Title: Kettin homolog (ketn-1) in Caenorhabditis elegans [V6CLP5]

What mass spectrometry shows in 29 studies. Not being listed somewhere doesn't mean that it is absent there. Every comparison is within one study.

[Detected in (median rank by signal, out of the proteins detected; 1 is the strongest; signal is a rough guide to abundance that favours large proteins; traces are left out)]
whole animal | rank 120 of 4700 (4 studies, 18 to 250)
young adult | rank 110 of 3000 (4 studies, 8 to 490)
L4 larva | rank 300 of 3800 (2 studies, 240 to 360)
whole organism | rank 300 of 3800 (7 studies, 31 to 1200)
dauer larva | rank 430 of 3100 (1 study)
whole body | rank 560 of 5100 (5 studies, 420 to 960)
gravid adult | rank 510 of 3400 (1 study)
adult worm | rank 450 of 2100 (1 study)
whole worm | rank 500 of 1400 (1 study)
larva | rank 1900 of 3300 (1 study)

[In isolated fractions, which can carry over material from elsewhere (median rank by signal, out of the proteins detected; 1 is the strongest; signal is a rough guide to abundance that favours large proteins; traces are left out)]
whole animal, insoluble fraction | rank 110 of 3900 (1 study)
whole animal, polysomes | rank 200 of 2900 (1 study)
larva, soluble fraction | rank 200 of 790 (1 study)
whole-animal lysate, soluble fraction | rank 1100 of 4000 (1 study)

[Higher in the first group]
adult day 10 vs adult day 1, in single whole adult Caenorhabditis elegans worms: 1.5x (n=10)
adult day 5 vs adult day 1, in single whole adult Caenorhabditis elegans worms: 1.5x (n=11)
added Sip1 vs no added chaperone, in soluble fraction of lysate from non-synchronized hsp-17 deletion Caenorhabditis elegans heated at 37 °C: 1.5x (n=4)
adult day 12 vs adult day 2, both control RNAi, in whole adult Caenorhabditis elegans worms fed E. coli HT115: 1.9x (n=5)

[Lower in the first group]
L3 larvae (exiting dauer) vs dauer larvae, in whole daf-2(e1370) mutant Caenorhabditis elegans larvae: 22x (n=3)

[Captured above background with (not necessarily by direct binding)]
anti-Lys48-linked polyubiquitin IP vs anti-FLAG control IP, in immunoprecipitates from wild-type Caenorhabditis elegans at day 5 of adulthood: 15x (n=3)
MSTR-1::TurboID pull-down vs wild-type N2 (no TurboID), in streptavidin pull-downs from L4-stage Caenorhabditis elegans worms grown on OP50 with biotin at 25 C: 40x (n=3)
GS::RPM-1 (wild-type or ligase-dead) pull-down vs GS::GFP pull-down, in mixed-stage Caenorhabditis elegans whole-animal lysates, GS-tag affinity purifications: 3.4x (n=6)
Hsp16.2 pull-down vs pre-immune serum control, at 20 °C, in antiserum co-immunoprecipitations from lysate of mixed-stage Caenorhabditis elegans worms: 7.6x (n=3)
Sip1 pull-down vs pre-immune serum control, at 37 °C, in antiserum co-immunoprecipitations from lysate of mixed-stage Caenorhabditis elegans worms: 4.6x (n=3)
Hsp16.2 pull-down vs pre-immune serum control, at 37 °C, in antiserum co-immunoprecipitations from lysate of mixed-stage Caenorhabditis elegans worms: 23x (n=3)